Cerebral artery proteome of spontaneously hypertensive versus Wistar Kyoto rats at 30 weeks

Whole cerebral arteries from spontaneously hypertensive rats were compared with those of normotensive Wistar Kyoto rats, both at 30 weeks of age. The two inbred strains share ancestry, but the hypertensive strain was selected for high blood pressure and carries many other genetic differences. Sustained hypertension is known to drive remodeling of the artery wall, including smooth muscle growth and matrix changes.

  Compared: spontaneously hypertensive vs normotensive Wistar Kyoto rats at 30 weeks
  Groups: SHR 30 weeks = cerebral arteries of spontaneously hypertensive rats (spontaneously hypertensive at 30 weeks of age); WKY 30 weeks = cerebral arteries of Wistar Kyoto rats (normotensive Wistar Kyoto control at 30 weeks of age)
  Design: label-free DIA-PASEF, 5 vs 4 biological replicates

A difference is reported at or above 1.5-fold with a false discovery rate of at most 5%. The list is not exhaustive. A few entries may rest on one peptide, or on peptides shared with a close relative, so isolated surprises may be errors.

Of 5711 proteins tested, 27 were higher and 29 lower in “SHR 30 weeks” than in “WKY 30 weeks”.

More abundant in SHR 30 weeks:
gene name,description,factor,same direction in
Tbk1,,3.6-fold,4/4
Ap2b1,AP-2 complex subunit beta,2.9-fold,5/5
Gstt3,,2.7-fold,5/5
Casq2,Calsequestrin-2,2.3-fold,5/5
Flot2,Flotillin-2,2.2-fold,5/5
Flot1,Flotillin-1,2.1-fold,5/5
Sdhaf2,"Succinate dehydrogenase assembly factor 2, mitochondrial",2.1-fold,5/5
Casp6,Caspase-6,2.1-fold,5/5
RT1-M3-1,,2.1-fold,5/5
Mdk,Midkine,2-fold,5/5
Tmlhe,"Trimethyllysine dioxygenase, mitochondrial",2-fold,5/5
Cd63,CD63 antigen,1.9-fold,5/5
Septin5,Septin-5,1.9-fold,5/5
Pfkl,"ATP-dependent 6-phosphofructokinase, liver type",1.8-fold,5/5
RT1-Aw2,"Class I histocompatibility antigen, Non-RT1.A alpha-1 chain",1.8-fold,5/5
Aass,"Alpha-aminoadipic semialdehyde synthase, mitochondrial",1.8-fold,5/5
Slc29a1,Equilibrative nucleoside transporter 1,1.8-fold,5/5
Actr3b,,1.8-fold,5/5
Aldh1a1,Aldehyde dehydrogenase 1A1,1.7-fold,5/5
Nit1,Deaminated glutathione amidase,1.7-fold,5/5
Crym,Ketimine reductase mu-crystallin,1.7-fold,5/5
Hif1an,,1.7-fold,5/5
Nt5c3a,,1.6-fold,5/5
Mpzl1,Myelin protein zero-like protein 1,1.6-fold,5/5
Tsfm,"Elongation factor Ts, mitochondrial",1.6-fold,5/5
Rtn4ip1,,1.6-fold,5/5
Elp2,Elongator complex protein 2,1.5-fold,5/5

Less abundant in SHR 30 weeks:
gene,name,factor,same direction in
Lss,Lanosterol synthase,3.3-fold,5/5
Tapbp,,2.9-fold,5/5
Naprt,Nicotinate phosphoribosyltransferase,2.8-fold,5/5
Aox3,Aldehyde oxidase 3,2.4-fold,5/5
Enpp3,Ectonucleotide pyrophosphatase/phosphodiesterase family member 3,2.4-fold,5/5
Nol3,Nucleolar protein 3,2.4-fold,5/5
Retsat,"All-trans-retinol 13,14-reductase",2.3-fold,5/5
Myoz2,,2.3-fold,2/2
Mx1,Interferon-induced GTP-binding protein Mx1,2.2-fold,5/5
Ngfr,Tumor necrosis factor receptor superfamily member 16,2.2-fold,5/5
Fam107a,Actin-associated protein FAM107A,2.1-fold,4/4
Acaa1a,"3-ketoacyl-CoA thiolase A, peroxisomal",2-fold,5/5
Cyp2u1,Cytochrome P450 2U1,1.9-fold,5/5
Rpl22,Large ribosomal subunit protein eL22,1.9-fold,5/5
Map3k7cl,,1.9-fold,5/5
Snx15,Sorting nexin-15,1.9-fold,5/5
Mx2,Interferon-induced GTP-binding protein Mx2,1.9-fold,5/5
Isg15,,1.9-fold,5/5
Tcaf2c,,1.8-fold,5/5
Avil,Advillin,1.8-fold,5/5
RT1-A1,,1.8-fold,5/5
Oas1a,2'-5'-oligoadenylate synthase 1A,1.8-fold,5/5
Fmo3,Flavin-containing monooxygenase 3,1.8-fold,5/5
Tap2,Antigen peptide transporter 2,1.6-fold,5/5
Tgm2,Protein-glutamine gamma-glutamyltransferase 2,1.6-fold,5/5
Tap1,Antigen peptide transporter 1,1.6-fold,5/5

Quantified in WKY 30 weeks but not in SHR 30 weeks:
gene name,name,replicates detected
Fmo2,Dimethylaniline monooxygenase [N-oxide-forming] 2,4/4
Lrsam1,,4/4
RT1-Bb,"Rano class II histocompatibility antigen, B-1 beta chain",4/4

Several of the differences involve antigen presentation and interferon signalling: class I and class II MHC (RT1) chains, TAP1, TAP2 and tapasin, Mx1, Mx2, ISG15 and Oas1a. The MHC proteins differ in sequence between inbred strains, so some of these differences may reflect genetic background rather than blood pressure itself. Lower adiponectin in the hypertensive arteries could partly reflect differing amounts of perivascular fat left after dissection.